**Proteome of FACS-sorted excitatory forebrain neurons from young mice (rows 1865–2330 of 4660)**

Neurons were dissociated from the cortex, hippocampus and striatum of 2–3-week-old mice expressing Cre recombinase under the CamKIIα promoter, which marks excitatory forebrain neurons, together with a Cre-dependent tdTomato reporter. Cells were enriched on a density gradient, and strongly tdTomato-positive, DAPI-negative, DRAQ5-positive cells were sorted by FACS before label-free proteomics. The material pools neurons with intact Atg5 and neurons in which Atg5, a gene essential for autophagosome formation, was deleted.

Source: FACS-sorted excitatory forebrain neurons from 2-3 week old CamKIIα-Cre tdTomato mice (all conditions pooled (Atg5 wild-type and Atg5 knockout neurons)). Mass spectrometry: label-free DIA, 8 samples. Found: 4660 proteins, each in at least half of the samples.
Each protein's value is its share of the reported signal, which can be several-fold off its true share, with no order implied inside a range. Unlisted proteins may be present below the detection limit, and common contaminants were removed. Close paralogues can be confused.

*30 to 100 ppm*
symbol	accession	protein_name
Aacs	Q9D2R0	Acetoacetyl-CoA synthetase
Abca2	P41234	ATP-binding cassette sub-family A member 2
Abcb7	Q61102	Iron-sulfur clusters transporter ABCB7, mitochondrial
Abcb9	Q9JJ59	ABC-type oligopeptide transporter ABCB9
Abce1	P61222	ATP-binding cassette sub-family E member 1
Abhd16a	Q9Z1Q2	Phosphatidylserine lipase ABHD16A
Abhd6	Q8R2Y0	Monoacylglycerol lipase ABHD6
Acaa2	Q8BWT1	3-ketoacyl-CoA thiolase, mitochondrial
Acad8	Q9D7B6	Isobutyryl-CoA dehydrogenase, mitochondrial
Acap2	Q6ZQK5	Arf-GAP with coiled-coil, ANK repeat and PH domain-containing protein 2
Acot1/Acot2	O55137	Acyl-coenzyme A thioesterase 1
Acot9	Q9R0X4	Acyl-coenzyme A thioesterase 9, mitochondrial
Acox1	Q9R0H0	Peroxisomal acyl-coenzyme A oxidase 1
Acp2	P24638	Lysosomal acid phosphatase
Acsl1	P41216	Long-chain-fatty-acid--CoA ligase 1
Actr10	Q9QZB7	Actin-related protein 10
Actr1a	P61164	Alpha-centractin
Add3	Q9QYB5	Gamma-adducin
Adprh	P54923	ADP-ribosylhydrolase ARH1
Adrm1	Q9JKV1	Proteasomal ubiquitin receptor ADRM1
Adsl	P54822	Adenylosuccinate lyase
Agfg1	Q8K2K6	Arf-GAP domain and FG repeat-containing protein 1
Ahi1	Q8K3E5	Jouberin
Ak2	Q9WTP6	Adenylate kinase 2, mitochondrial
Akap9	Q70FJ1	A-kinase anchor protein 9
Aldh1l1	Q8R0Y6	Cytosolic 10-formyltetrahydrofolate dehydrogenase
Anapc1	P53995	Anaphase-promoting complex subunit 1
Anapc4	Q91W96	Anaphase-promoting complex subunit 4
Anapc5	Q8BTZ4	Anaphase-promoting complex subunit 5
Ankmy2	Q3TPE9	Ankyrin repeat and MYND domain-containing protein 2
Anp32b	Q9EST5	Acidic leucine-rich nuclear phosphoprotein 32 family member B
Anxa2	P07356	Annexin A2
Anxa4	P97429	Annexin A4
Ap1s2	Q9DB50	AP-1 complex subunit sigma-2
Ap3m2	Q8R2R9	AP-3 complex subunit mu-2
Araf/Braf/Raf1	P04627	Serine/threonine-protein kinase A-Raf
Arf6	P62331	ADP-ribosylation factor 6
Arfgap2	Q99K28	ADP-ribosylation factor GTPase-activating protein 2
Arfgef1	G3X9K3	Brefeldin A-inhibited guanine nucleotide-exchange protein 1
Arfgef3	Q3UGY8	Brefeldin A-inhibited guanine nucleotide-exchange protein 3
Arfip2	Q8K221	Arfaptin-2
Arhgap1	Q5FWK3	Rho GTPase-activating protein 1
Arhgap26	Q6ZQ82	Rho GTPase-activating protein 26
Arhgap32	Q811P8	Rho GTPase-activating protein 32
Arhgap44	Q5SSM3	Rho GTPase-activating protein 44
Arhgef9	Q3UTH8	Rho guanine nucleotide exchange factor 9
Arih1	Q9Z1K5	E3 ubiquitin-protein ligase ARIH1
Arl3	Q9WUL7	ADP-ribosylation factor-like protein 3
Armc6	Q8BNU0	Armadillo repeat-containing protein 6
Arpp19	P56212	cAMP-regulated phosphoprotein 19
Arsa	P50428	Arylsulfatase A
Ash2l	Q91X20	Set1/Ash2 histone methyltransferase complex subunit ASH2
Aspa	Q8R3P0	Aspartoacylase
Ass1	P16460	Argininosuccinate synthase
Atp8a1	P70704	Phospholipid-transporting ATPase IA
Atp9a	O70228	Probable phospholipid-transporting ATPase IIA
B4gat1	Q8BWP8	Beta-1,4-glucuronyltransferase 1
Bag5	Q8CI32	BAG family molecular chaperone regulator 5
Bckdha	P50136	2-oxoisovalerate dehydrogenase subunit alpha, mitochondrial
Bcl11a	Q9QYE3	BCL11 transcription factor A
Bles03	Q8VD62	UPF0696 protein C11orf68 homolog
Bnip1	Q6QD59	Vesicle transport protein SEC20
Brd3	Q8K2F0	Bromodomain-containing protein 3
Brsk2	Q69Z98	Serine/threonine-protein kinase BRSK2
Bscl2	Q9Z2E9	Seipin
Bzw2	Q2L4X1	eIF5-mimic protein 1
C1qtnf4	Q8R066	Complement C1q tumor necrosis factor-related protein 4
C2cd4c	Q5HZI2	C2 calcium-dependent domain-containing protein 4C
Camk1d	Q8BW96	Calcium/calmodulin-dependent protein kinase type 1D
Camkk1	Q8VBY2	Calcium/calmodulin-dependent protein kinase kinase 1
Camkk2	Q8C078	Calcium/calmodulin-dependent protein kinase kinase 2
Camsap2	Q8C1B1	Calmodulin-regulated spectrin-associated protein 2
Capza1	P47753	F-actin-capping protein subunit alpha-1
Carm1	Q9WVG6	Histone-arginine methyltransferase CARM1
Cask	O70589	Peripheral plasma membrane protein CASK
Cdc16	Q8R349	Cell division cycle protein 16 homolog
Cdc42bpb	Q7TT50	Serine/threonine-protein kinase MRCK beta
Cdkl5	Q3UTQ8	Cyclin-dependent kinase-like 5
Cdkn2aip	Q8BI72	CDKN2A-interacting protein
Cds1	P98191	Phosphatidate cytidylyltransferase 1
Cers2	Q924Z4	Ceramide synthase 2
Cfdp1	O88271	Craniofacial development protein 1
Chlsn	Q9CXL3	Cholesin
Chmp1b1/Chmp1b2	Q99LU0	Charged multivesicular body protein 1B1
Chordc1	Q9D1P4	Cysteine and histidine-rich domain-containing protein 1
Cic	Q924A2	Protein capicua homolog
Clic4	Q9QYB1	Chloride intracellular channel protein 4
Clptm1l	Q8BXA5	Lipid scramblase CLPTM1L
Clta	O08585	Clathrin light chain A
Cntn1	P12960	Contactin-1
Cog5	Q8C0L8	Conserved oligomeric Golgi complex subunit 5
Cops7b	Q8BV13	COP9 signalosome complex subunit 7b
Coro2b	Q8BH44	Coronin-2B
Creld2	Q9CYA0	Protein disulfide isomerase Creld2
Crip2	Q9DCT8	Cysteine-rich protein 2
Cryzl1	Q921W4	Quinone oxidoreductase-like protein 1
Ctcf	Q61164	Transcriptional repressor CTCF
Ctps1	P70698	CTP synthase 1
Ctsz	Q9WUU7	Cathepsin Z
Cul4b	A2A432	Cullin-4B
Cwc15	Q9JHS9	Spliceosome-associated protein CWC15 homolog
Cwf19l1	Q8CI33	CWF19-like protein 1
Cxxc1	Q9CWW7	CXXC-type zinc finger protein 1
Dbt	P53395	Lipoamide acyltransferase component of branched-chain alpha-keto acid dehydrogenase complex, mitochondrial
Decr1	Q9CQ62	2,4-dienoyl-CoA reductase [(3E)-enoyl-CoA-producing], mitochondrial
Dgke	Q9R1C6	Diacylglycerol kinase epsilon
Dguok	Q9QX60	Deoxyguanosine kinase, mitochondrial
Dhcr24	Q8VCH6	Delta(24)-sterol reductase
Dhodh	O35435	Dihydroorotate dehydrogenase (quinone), mitochondrial
Dhx57	Q6P5D3	Putative ATP-dependent RNA helicase DHX57
Dido1	Q8C9B9	Death-inducer obliterator 1
Dip2b	Q3UH60	Disco-interacting protein 2 homolog B
Diras1	Q91Z61	GTP-binding protein Di-Ras1
Dis3	Q9CSH3	Exosome complex exonuclease RRP44
Dnaja3	Q99M87	DnaJ homolog subfamily A member 3, mitochondrial
Dnajc9	Q91WN1	DnaJ homolog subfamily C member 9
Dnm2	P39054	Dynamin-2
Dnmt1	P13864	DNA (cytosine-5)-methyltransferase 1
Dock3	Q8CIQ7	Dedicator of cytokinesis protein 3
Dpp7	Q9ET22	Dipeptidyl peptidase 2
Dr1	Q91WV0	Protein Dr1
Dus3l	Q91XI1	tRNA-dihydrouridine(47) synthase [NAD(P)(+)]-like
Dzank1	Q8C008	Double zinc ribbon and ankyrin repeat-containing protein 1
Eci2	Q9WUR2	Enoyl-CoA delta isomerase 2
Efl1	Q8C0D5	Elongation factor-like GTPase 1
Ehd3	Q9QXY6	EH domain-containing protein 3
Eif2b2	Q99LD9	Translation initiation factor eIF2B subunit beta
Elp3	Q9CZX0	Elongator complex protein 3
Emd	O08579	Emerin
Eml4	Q3UMY5	Echinoderm microtubule-associated protein-like 4
Ensa	P60840	Alpha-endosulfine
Eps15l1	Q60902	Epidermal growth factor receptor substrate 15-like 1
Ergic2	Q9CR89	Endoplasmic reticulum-Golgi intermediate compartment protein 2
Eri3	Q8C460	ERI1 exoribonuclease 3
Exoc1	Q8R3S6	Exocyst complex component 1
Exoc2	Q9D4H1	Exocyst complex component 2
Exoc5	Q3TPX4	Exocyst complex component 5
Exosc10	P56960	Exosome complex component 10
Exosc2	Q8VBV3	Exosome complex component RRP4
Exosc9	Q9JHI7	Exosome complex component RRP45
F13a1	Q8BH61	Coagulation factor XIII A chain
Faah	O08914	Fatty-acid amide hydrolase 1
Fabp3	P11404	Fatty acid-binding protein, heart
Faf2	Q3TDN2	FAS-associated factor 2
Fam114a2	Q8VE88	Protein FAM114A2
Fam20b	Q8VCS3	Glycosaminoglycan xylosylkinase
Fam50a	Q9WV03	Protein FAM50A
Fam98a	Q3TJZ6	Protein FAM98A
Fbxo22	Q78JE5	F-box only protein 22
Fech	P22315	Ferrochelatase, mitochondrial
Fn3krp	Q8K274	Ketosamine-3-kinase
Foxk1	P42128	Forkhead box protein K1
Fth1	P09528	Ferritin heavy chain
Fundc2	Q9D6K8	FUN14 domain-containing protein 2
Fut9	O88819	4-galactosyl-N-acetylglucosaminide 3-alpha-L-fucosyltransferase 9
Gabbr1	Q9WV18	Gamma-aminobutyric acid type B receptor subunit 1
Gabrb3	P63080	Gamma-aminobutyric acid receptor subunit beta-3
Gak	Q99KY4	Cyclin-G-associated kinase
Gapvd1	Q6PAR5	GTPase-activating protein and VPS9 domain-containing protein 1
Gar1	Q9CY66	H/ACA ribonucleoprotein complex subunit 1
Gfm1	Q8K0D5	Elongation factor G, mitochondrial
Ggct	Q9D7X8	Gamma-glutamylcyclotransferase
Gk	Q64516	Glycerol kinase
Glo1	Q9CPU0	Lactoylglutathione lyase
Gmpr2	Q99L27	GMP reductase 2
Gnal	Q8CGK7	Guanine nucleotide-binding protein G(olf) subunit alpha
Gnas	P63094	Guanine nucleotide-binding protein G(s) subunit alpha isoforms short
Golga4	Q91VW5	Golgin subfamily A member 4
Golga5	Q9QYE6	Golgin subfamily A member 5
Gpkow	Q56A08	G-patch domain and KOW motifs-containing protein
Gpr107	Q8BUV8	Protein GPR107
Gprasp1	Q5U4C1	G-protein coupled receptor-associated sorting protein 1
Gria1	P23818	Glutamate receptor 1
Gria3	Q9Z2W9	Glutamate receptor 3
Gripap1	Q8VD04	GRIP1-associated protein 1
Gsta4	P24472	Glutathione S-transferase A4
Gtf3c1	Q8K284	General transcription factor 3C polypeptide 1
Gtf3c5	Q8R2T8	General transcription factor 3C polypeptide 5
Hat1	Q8BY71	Histone acetyltransferase type B catalytic subunit
Hdhd2	Q3UGR5	Haloacid dehalogenase-like hydrolase domain-containing protein 2
Hsd17b11	Q9EQ06	Estradiol 17-beta-dehydrogenase 11
Hsd17b8	P50171	(3R)-3-hydroxyacyl-CoA dehydrogenase
Hspa1b/Hspa1a	P17879	Heat shock 70 kDa protein 1B
Hspa1l/Hspa1b/Hspa1a	P16627	Heat shock 70 kDa protein 1-like
Ints3	Q7TPD0	Integrator complex subunit 3
Ints4	Q8CIM8	Integrator complex subunit 4
Ints8	Q80V86	Integrator complex subunit 8
Ipo9	Q91YE6	Importin-9
Itsn1	Q9Z0R4	Intersectin-1
Jph3	Q9ET77	Junctophilin-3
Jph4	Q80WT0	Junctophilin-4
Jup	Q02257	Junction plakoglobin
Kat7	Q5SVQ0	Histone acetyltransferase KAT7
Katnal1	Q8K0T4	Katanin p60 ATPase-containing subunit A-like 1
Kctd16	Q5DTY9	BTB/POZ domain-containing protein KCTD16
Kiaa0319l	Q8K135	Dyslexia-associated protein KIAA0319-like protein
Kiaa0513	Q8R0A7	Uncharacterized protein KIAA0513
Kif1a	P33173	Kinesin-like protein KIF1A
Kif21b/Kif21a	Q9QXL1	Kinesin-like protein KIF21B
Kifap3	P70188	Kinesin-associated protein 3
Kifbp	Q6ZPU9	KIF-binding protein
Klc1	O88447	Kinesin light chain 1
Kpna6/Kpna1	O35345	Importin subunit alpha-7
Lamtor1	Q9CQ22	Ragulator complex protein LAMTOR1
Larp1	Q6ZQ58	La-related protein 1
Lig3	P97386	DNA ligase 3
Lingo1	Q9D1T0	Leucine-rich repeat and immunoglobulin-like domain-containing nogo receptor-interacting protein 1
Lnpk	Q7TQ95	Endoplasmic reticulum junction formation protein lunapark
Lsm14b	Q8CGC4	Protein LSM14 homolog B
Lsm8	Q6ZWM4	U6 snRNA-associated Sm-like protein LSm8
Luc7l3	Q5SUF2	Luc7-like protein 3
Lyar	Q08288	Cell growth-regulating nucleolar protein
Mag	P20917	Myelin-associated glycoprotein
Man1a2	P39098	Mannosyl-oligosaccharide 1,2-alpha-mannosidase IB
Map1s	Q8C052	Microtubule-associated protein 1S
Map2k6	P70236	Dual specificity mitogen-activated protein kinase kinase 6
Mark3	Q03141	MAP/microtubule affinity-regulating kinase 3
Mbd2	Q9Z2E1	Methyl-CpG-binding domain protein 2
Mccc1	Q99MR8	Methylcrotonoyl-CoA carboxylase subunit alpha, mitochondrial
Me3	Q8BMF3	NADP-dependent malic enzyme, mitochondrial
Meaf6	Q2VPQ9	Chromatin modification-related protein MEAF6
Med23	Q80YQ2	Mediator of RNA polymerase II transcription subunit 23
Mef2c	Q8CFN5	Myocyte-specific enhancer factor 2C
Metap1	Q8BP48	Methionine aminopeptidase 1
Mia2	Q91ZV0	Melanoma inhibitory activity protein 2
Mink1	Q9JM52	Misshapen-like kinase 1
Mios	Q8VE19	GATOR2 complex protein MIOS
Mon2	Q80TL7	Protein MON2 homolog
Morc2a	Q69ZX6	ATPase MORC2A
Morf4l2	Q9R0Q4	Mortality factor 4-like protein 2
Mpc2	Q9D023	Mitochondrial pyruvate carrier 2
Mpi	Q924M7	Mannose-6-phosphate isomerase
Mpst	Q99J99	3-mercaptopyruvate sulfurtransferase
Mrpl22	Q8BU88	Large ribosomal subunit protein uL22m
Mrpl24	Q9CQ06	Large ribosomal subunit protein uL24m
Mrpl37	Q921S7	Large ribosomal subunit protein mL37
Mrpl45	Q9D0Q7	Large ribosomal subunit protein mL45
Mrpl58	Q8R035	Large ribosomal subunit protein mL62
Mrps22	Q9CXW2	Small ribosomal subunit protein mS22
Mrps30	Q9D0G0	Large ribosomal subunit protein mL65
Mrto4	Q9D0I8	mRNA turnover protein 4 homolog
Msh6	P54276	DNA mismatch repair protein Msh6
Mthfd1l	Q3V3R1	Monofunctional C1-tetrahydrofolate synthase, mitochondrial
Mtmr9	Q9Z2D0	Myotubularin-related protein 9
Myg1	Q9JK81	MYG1 exonuclease
Myo18a	Q9JMH9	Unconventional myosin-XVIIIa
Naa30	Q8CES0	N-alpha-acetyltransferase 30
Naa35	Q6PHQ8	N-alpha-acetyltransferase 35, NatC auxiliary subunit
Nat10	Q8K224	RNA cytidine acetyltransferase
Ncbp3	Q8BZR9	Nuclear cap-binding protein subunit 3
Nck1	Q99M51	SH2/SH3 adapter protein Nck1
Nck2	O55033	Cytoplasmic protein NCK2
Ncstn	P57716	Nicastrin
Ndrg4	Q8BTG7	Protein NDRG4
Ndufa13	Q9ERS2	NADH dehydrogenase [ubiquinone] 1 alpha subcomplex subunit 13
Ndufa2	Q9CQ75	NADH dehydrogenase [ubiquinone] 1 alpha subcomplex subunit 2
Ndufa6	Q9CQZ5	NADH dehydrogenase [ubiquinone] 1 alpha subcomplex subunit 6
Ndufa7	Q9Z1P6	NADH dehydrogenase [ubiquinone] 1 alpha subcomplex subunit 7
Ndufaf2	Q59J78	NADH dehydrogenase [ubiquinone] 1 alpha subcomplex assembly factor 2
Ndufb4	Q9CQC7	NADH dehydrogenase [ubiquinone] 1 beta subcomplex subunit 4
Ndufs5	Q99LY9	NADH dehydrogenase [ubiquinone] iron-sulfur protein 5
Necab1	Q8BG18	N-terminal EF-hand calcium-binding protein 1
Nell2	Q61220	Protein kinase C-binding protein NELL2
Nemf	Q8CCP0	Ribosome quality control complex subunit NEMF
Nln	Q91YP2	Neurolysin, mitochondrial
Nme2	Q01768	Nucleoside diphosphate kinase B
Nol4	P60954	Nucleolar protein 4
Nol4l	Q6DIB4	Nucleolar protein 4-like
Nol9	Q3TZX8	Polynucleotide 5'-hydroxyl-kinase NOL9
Nop16	Q9CPT5	Nucleolar protein 16
Nploc4	P60670	Nuclear protein localization protein 4 homolog
Nr2c2	P49117	Nuclear receptor subfamily 2 group C member 2
Nrgn	P60761	Neurogranin
Nucb2	P81117	Nucleobindin-2
Numbl	O08919	Numb-like protein
Nup88	Q8CEC0	Nuclear pore complex protein Nup88
Ogfod1	Q3U0K8	Prolyl 3-hydroxylase OGFOD1
Osbp	Q3B7Z2	Oxysterol-binding protein 1
Osbpl1a	Q91XL9	Oxysterol-binding protein-related protein 1
Oscp1	Q8BHW2	Protein OSCP1
Osgep	Q8BWU5	tRNA N6-adenosine threonylcarbamoyltransferase
P4htm	Q8BG58	Transmembrane prolyl 4-hydroxylase
Pacsin2	Q9WVE8	Protein kinase C and casein kinase substrate in neurons protein 2
Pak1ip1	Q9DCE5	p21-activated protein kinase-interacting protein 1
Pak2	Q8CIN4	Serine/threonine-protein kinase PAK 2
Parn	Q8VDG3	Poly(A)-specific ribonuclease PARN
Pbrm1	Q8BSQ9	Protein polybromo-1
Pcbp3	P57722	Poly(rC)-binding protein 3
Pccb	Q99MN9	Propionyl-CoA carboxylase beta chain, mitochondrial
Pdpk1	Q9Z2A0	3-phosphoinositide-dependent protein kinase 1
Pepd	Q11136	Xaa-Pro dipeptidase
Pgbd5	D3YZI9	PiggyBac transposable element-derived protein 5
Pgm2	Q7TSV4	Phosphopentomutase
Phf14	Q9D4H9	PHD finger protein 14
Phf6	Q9D4J7	PHD finger protein 6
Pin1	Q9QUR7	Peptidyl-prolyl cis-trans isomerase NIMA-interacting 1
Pin4	Q9CWW6	Peptidyl-prolyl cis-trans isomerase NIMA-interacting 4
Pithd1	Q8BWR2	PITH domain-containing protein 1
Pitpnc1	Q8K4R4	Cytoplasmic phosphatidylinositol transfer protein 1
Plbd2	Q3TCN2	Putative phospholipase B-like 2
Plcl2	Q8K394	Inactive phospholipase C-like protein 2
Plec	Q9QXS1	Plectin
Plppr4	Q7TME0	Phospholipid phosphatase-related protein type 4
Pmm2	Q9Z2M7	Phosphomannomutase 2
Polr1c	P52432	DNA-directed RNA polymerases I and III subunit RPAC1
Pom121	Q8K3Z9	Nuclear envelope pore membrane protein POM 121
Pomgnt2	Q8BW41	Protein O-linked-mannose beta-1,4-N-acetylglucosaminyltransferase 2
Pou3f3	P31361	POU domain, class 3, transcription factor 3
Ppfia3	P60469	Liprin-alpha-3
Ppig	A2AR02	Peptidyl-prolyl cis-trans isomerase G
Ppil1	Q9D0W5	Peptidyl-prolyl cis-trans isomerase-like 1
Ppp2r5e	Q61151	Serine/threonine-protein phosphatase 2A 56 kDa regulatory subunit epsilon isoform
Ppp3r1	Q63810	Calcineurin subunit B type 1
Ppp4r2	Q0VGB7	Serine/threonine-protein phosphatase 4 regulatory subunit 2
Ppp5c	Q60676	Serine/threonine-protein phosphatase 5
Ppp6c	Q9CQR6	Serine/threonine-protein phosphatase 6 catalytic subunit
Prepl	Q8C167	Prolyl endopeptidase-like
Prkar2a	P12367	cAMP-dependent protein kinase type II-alpha regulatory subunit
Prkca	P20444	Protein kinase C alpha type
Prkra	Q9WTX2	Interferon-inducible double-stranded RNA-dependent protein kinase activator A
Prmt5	Q8CIG8	Protein arginine N-methyltransferase 5
Prpf38a	Q4FK66	Pre-mRNA-splicing factor 38A
Prpf40b	Q80W14	Pre-mRNA-processing factor 40 homolog B
Prrc2c	Q3TLH4	Protein PRRC2C
Prune1	Q8BIW1	Exopolyphosphatase PRUNE1
Psd	Q5DTT2	PH and SEC7 domain-containing protein 1
Psmb2	Q9R1P3	Proteasome subunit beta type-2
Psmb8	P28063	Proteasome subunit beta type-8
Pten	O08586	Phosphatidylinositol 3,4,5-trisphosphate 3-phosphatase and dual-specificity protein phosphatase PTEN
Rab3gap1	Q80UJ7	Rab3 GTPase-activating protein catalytic subunit
Rab3gap2	Q8BMG7	Rab3 GTPase-activating protein non-catalytic subunit
Rab4a	P56371	Ras-related protein Rab-4A
Rab4b	Q91ZR1	Ras-related protein Rab-4B
Rabep1	O35551	Rab GTPase-binding effector protein 1
Rabggta	Q9JHK4	Geranylgeranyl transferase type-2 subunit alpha
Rap1gap	A2ALS5	Rap1 GTPase-activating protein 1
Rbm42	Q91V81	RNA-binding protein 42
Rcor1	Q8CFE3	REST corepressor 1
Relch	Q148V7	RAB11-binding protein RELCH
Rem2	Q8VEL9	GTP-binding protein REM 2
Rnf14	Q9JI90	E3 ubiquitin-protein ligase RNF14
Rnf220	Q6PDX6	E3 ubiquitin-protein ligase Rnf220
Rplp2	P99027	Large ribosomal subunit protein P2
Rragc	Q99K70	Ras-related GTP-binding protein C
Rrp12	Q6P5B0	RRP12-like protein
Rufy1	Q8BIJ7	RUN and FYVE domain-containing protein 1
Ryr2	E9Q401	Ryanodine receptor 2
Ryr3/Ryr2	A2AGL3	Ryanodine receptor 3
Sap30l	Q5SQF8	Histone deacetylase complex subunit SAP30L
Satb2	Q8VI24	DNA-binding protein SATB2
Sbno1	Q689Z5	Protein strawberry notch homolog 1
Sdf4	Q61112	45 kDa calcium-binding protein
Sec16a	E9QAT4	Protein transport protein Sec16A
Sec62	Q8BU14	Translocation protein SEC62
Sephs1	Q8BH69	Selenide, water dikinase 1
Septin3	Q9Z1S5	Neuronal-specific septin-3
Sfxn1	Q99JR1	Sideroflexin-1
Shroom2	A2ALU4	Protein Shroom2
Sigmar1	O55242	Sigma non-opioid intracellular receptor 1
Slc25a25	A2ASZ8	Mitochondrial adenyl nucleotide antiporter SLC25A25
Slc2a13	Q3UHK1	Proton myo-inositol cotransporter
Slc35b2	Q91ZN5	Adenosine 3'-phospho 5'-phosphosulfate transporter 1
Slc3a2	P10852	Amino acid transporter heavy chain SLC3A2
Slc4a10	Q5DTL9	Sodium-driven chloride bicarbonate exchanger
Slk	O54988	STE20-like serine/threonine-protein kinase
Smap1	Q91VZ6	Stromal membrane-associated protein 1
Smarcd3	Q6P9Z1	SWI/SNF-related matrix-associated actin-dependent regulator of chromatin subfamily D member 3
Smpd4	Q6ZPR5	Sphingomyelin phosphodiesterase 4
Snca	O55042	Alpha-synuclein
Snf8	Q9CZ28	Vacuolar-sorting protein SNF8
Snrpc	Q62241	U1 small nuclear ribonucleoprotein C
Snx17	Q8BVL3	Sorting nexin-17
Snx3	O70492	Sorting nexin-3
Snx5	Q9D8U8	Sorting nexin-5
Sod1	P08228	Superoxide dismutase [Cu-Zn]
Spag9	Q58A65	C-Jun-amino-terminal kinase-interacting protein 4
Sparcl1	P70663	SPARC-like protein 1
Spryd7	Q3TFQ1	SPRY domain-containing protein 7
Src	P05480	Proto-oncogene tyrosine-protein kinase Src
Srprb	P47758	Signal recognition particle receptor subunit beta
Srrm1	Q52KI8	Serine/arginine repetitive matrix protein 1
Srsf9	Q9D0B0	Serine/arginine-rich splicing factor 9
Ssbp1	Q9CYR0	Single-stranded DNA-binding protein, mitochondrial
Stard3nl	Q9DCI3	STARD3 N-terminal-like protein
Stim2	P83093	Stromal interaction molecule 2
Stoml2	Q99JB2	Stomatin-like protein 2, mitochondrial
Strn3	Q9ERG2	Striatin-3
Stub1	Q9WUD1	E3 ubiquitin-protein ligase CHIP
Stx6	Q9JKK1	Syntaxin-6
Stxbp5	Q8K400	Syntaxin-binding protein 5
Sun2	Q8BJS4	SUN domain-containing protein 2
Syngap1	F6SEU4	Ras/Rap GTPase-activating protein SynGAP
Syngr1	O55100	Synaptogyrin-1
Syngr3	Q8R191	Synaptogyrin-3
Taco1	Q8K0Z7	Translational activator of cytochrome c oxidase 1
Taf5l	Q91WQ5	TAF5-like RNA polymerase II p300/CBP-associated factor-associated factor 65 kDa subunit 5L
Tagln3	Q9R1Q8	Transgelin-3
Tbl1x	Q9QXE7	F-box-like/WD repeat-containing protein TBL1X
Tbl1xr1	Q8BHJ5	F-box-like/WD repeat-containing protein TBL1XR1
Tbl2	Q9R099	Transducin beta-like protein 2
Tbr1	Q64336	T-box brain protein 1
Tef	Q9JLC6	Thyrotroph embryonic factor
Tex10	Q3URQ0	Testis-expressed protein 10
Tfam	P40630	Transcription factor A, mitochondrial
Them6	Q80ZW2	Protein THEM6
Tiprl	Q8BH58	TIP41-like protein
Tmed5	Q9CXE7	Transmembrane emp24 domain-containing protein 5
Tmem192	Q9CXT7	Transmembrane protein 192
Tmem214	Q8BM55	Transmembrane protein 214
Tmem43	Q9DBS1	Transmembrane protein 43
Tmem87a	Q8BXN9	Transmembrane protein 87A
Tnik	P83510	Traf2 and NCK-interacting protein kinase
Tnpo3	Q6P2B1	Transportin-3
Toe1	Q9D2E2	Target of EGR1 protein 1
Tomm34	Q9CYG7	Mitochondrial import receptor subunit TOM34
Trappc3	O55013	Trafficking protein particle complex subunit 3
Trim32	Q8CH72	E3 ubiquitin-protein ligase TRIM32
Trim33	Q99PP7	E3 ubiquitin-protein ligase TRIM33
Trim9	Q8C7M3	E3 ubiquitin-protein ligase TRIM9
Trir	Q9D735	Telomerase RNA component interacting RNase
Trp53i11	Q4QQM4	Tumor protein p53-inducible protein 11
Trrap	Q80YV3	Transformation/transcription domain-associated protein
Tspyl4	Q8VD63	Testis-specific Y-encoded-like protein 4
Ttc3	O88196	E3 ubiquitin-protein ligase TTC3
Ttc33	Q9D6K7	Tetratricopeptide repeat protein 33
Ttll12	Q3UDE2	Tubulin--tyrosine ligase-like protein 12
Tubb6/Tubb3	Q922F4	Tubulin beta-6 chain
Tubg1	P83887	Tubulin gamma-1 chain
Twf2	Q9Z0P5	Twinfilin-2
Txn	P10639	Thioredoxin
Txndc15	Q6P6J9	Thioredoxin domain-containing protein 15
Ubac2	Q8R1K1	Ubiquitin-associated domain-containing protein 2
Ube2i	P63280	SUMO-conjugating enzyme UBC9
Ube2j1	Q9JJZ4	Ubiquitin-conjugating enzyme E2 J1
Ube2k	P61087	Ubiquitin-conjugating enzyme E2 K
Ube4b	Q9ES00	Ubiquitin conjugation factor E4 B
Ubfd1	Q78JW9	Ubiquitin domain-containing protein UBFD1
Uckl1	Q91YL3	Uridine-cytidine kinase-like 1
Ufl1	Q8CCJ3	E3 UFM1-protein ligase 1
Ugcg	O88693	Ceramide glucosyltransferase
Uqcrq	Q9CQ69	Cytochrome b-c1 complex subunit 8
Vkorc1l1	Q6TEK5	Vitamin K epoxide reductase complex subunit 1-like protein 1
Vps16	Q920Q4	Vacuolar protein sorting-associated protein 16 homolog
Vps33a	Q9D2N9	Vacuolar protein sorting-associated protein 33A
Vps50	Q8CI71	Syndetin
Vps53	Q8CCB4	Vacuolar protein sorting-associated protein 53 homolog
Wars1	P32921	Tryptophan--tRNA ligase, cytoplasmic
Wdr43	Q6ZQL4	WD repeat-containing protein 43
Wdr45b	Q9CR39	WD repeat domain phosphoinositide-interacting protein 3
Wdr48	Q8BH57	WD repeat-containing protein 48
Wdr77	Q99J09	Methylosome protein WDR77
Wipi2	Q80W47	WD repeat domain phosphoinositide-interacting protein 2
Wtap	Q9ER69	Pre-mRNA-splicing regulator WTAP
Xrcc5	P27641	X-ray repair cross-complementing protein 5
Yipf3	Q3UDR8	Protein YIPF3
Ykt6	Q9CQW1	Synaptobrevin homolog YKT6
Zc3h11a	Q6NZF1	Zinc finger CCCH domain-containing protein 11A
Zc3h14	Q8BJ05	Zinc finger CCCH domain-containing protein 14
Zc3h15	Q3TIV5	Zinc finger CCCH domain-containing protein 15
Zc3h18	Q0P678	Zinc finger CCCH domain-containing protein 18
Zfpl1	Q9DB43	Zinc finger protein-like 1
Zmat4	Q8BZ94	Zinc finger matrin-type protein 4
Zmpste24	Q80W54	CAAX prenyl protease 1 homolog
Zmym2	Q9CU65	Zinc finger MYM-type protein 2
Znf385a	Q8VD12	Zinc finger protein 385A
Znf532	Q6NXK2	Zinc finger protein 532